Proteome of human KASUMI-2 leukemia cells after 24 hours of triciribine compared with DMSO

KASUMI-2 is a human B-cell precursor acute lymphoblastic leukemia line; here the cells were exposed to 1 µM triciribine or DMSO vehicle for 24 hours. Triciribine is usually described as an Akt inhibitor, but the study found no consistent suppression of Akt signaling. Instead it behaves as a purine analog that needs adenosine kinase to be converted into its active monophosphate, TCN-P. In ALL-SIL cells TCN-P was linked to impaired purine biosynthesis, DNA replication and translation, and cells respond with stress programs.

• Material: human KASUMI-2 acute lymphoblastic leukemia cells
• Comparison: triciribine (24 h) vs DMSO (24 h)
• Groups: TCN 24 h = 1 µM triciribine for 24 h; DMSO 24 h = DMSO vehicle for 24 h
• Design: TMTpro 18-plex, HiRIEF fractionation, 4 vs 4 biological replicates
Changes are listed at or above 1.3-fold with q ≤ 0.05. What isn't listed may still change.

Of 8615 proteins compared, 46 were higher and 15 lower in “TCN 24 h” than in “DMSO 24 h”.

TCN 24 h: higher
ANXA1: 2.9x, q=0.0007; FOSL2: 2.4x, q=3e-07; RPS6KA2: 2.1x, q=0.0002; HLA-DPA1: 2.1x, q=2e-05; SLC7A11: 2.1x, q=0.0003; IL1B: 2x, q=0.0005; MAFF: 1.8x, q=0.02; MS4A1: 1.8x, q=3e-05; DUSP4: 1.8x, q=3e-05; ZNF440: 1.8x, q=0.009; ASS1: 1.7x, q=1e-05; ITGA6: 1.7x, q=2e-05; AK5: 1.6x, q=2e-05; PRDM8: 1.6x, q=0.0003; DOCK4: 1.6x, q=2e-05; ASNS: 1.5x, q=2e-05; NAB2: 1.5x, q=2e-05; BTG1: 1.5x, q=0.001; RINL: 1.5x, q=0.001; SESN2: 1.5x, q=5e-05; CBLB: 1.5x, q=3e-05; JUND: 1.5x, q=0.0002; SPRY2: 1.5x, q=7e-05; SYT1: 1.5x, q=5e-05; GBP2: 1.4x, q=4e-05; HLA-DRA: 1.4x, q=7e-05; PRKD2: 1.4x, q=5e-05; ZNF765: 1.4x, q=0.0001.
WARS1: 1.4x, q=0.0001; JCHAIN: 1.4x, q=0.0006; CMTM3: 1.4x, q=0.0002; BMP2K: 1.4x, q=9e-05; POU2F2: 1.4x, q=0.0002; NQO1: 1.4x, q=0.0003; CD82: 1.4x, q=0.0001; ST6GALNAC3: 1.4x, q=0.0001; SLIT2: 1.3x, q=0.002; FILIP1L: 1.3x, q=0.0008; MVP: 1.3x, q=0.004; PLAUR: 1.3x, q=0.0002; GIMAP4: 1.3x, q=0.0002; SPATA2L: 1.3x, q=0.0002; GPT2: 1.3x, q=0.0002; TPBG: 1.3x, q=0.002; FRMD4B: 1.3x, q=0.0002; ZFP36L1: 1.3x, q=0.0005.

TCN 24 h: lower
ISM1: 1.5x, q=0.0001; VPREB3: 1.5x, q=0.0006; CBFA2T3: 1.5x, q=0.0006; RASSF10: 1.5x, q=0.001; SORT1: 1.4x, q=0.0003; MSX1: 1.4x, q=0.001; DTX1: 1.4x, q=0.0006; COBL: 1.4x, q=0.0005; FAM111B: 1.3x, q=0.0001; CDKN2D: 1.3x, q=0.0006; FGFR2: 1.3x, q=0.004.
MNS1: 1.3x, q=0.006; SPIN4: 1.3x, q=0.01; EEF2K: 1.3x, q=0.0002; N4BP3: 1.3x, q=0.0005.

Several proteins induced by amino-acid and oxidative stress increase: asparagine synthetase, SLC7A11, sestrin-2, argininosuccinate synthase, tryptophanyl-tRNA synthetase and NQO1. HLA class II chains (HLA-DPA1, HLA-DRA), CD20 (MS4A1) and annexin A1 are also higher. The pre-B-cell protein VPREB3 is among the proteins that decrease, with the falls modest in size.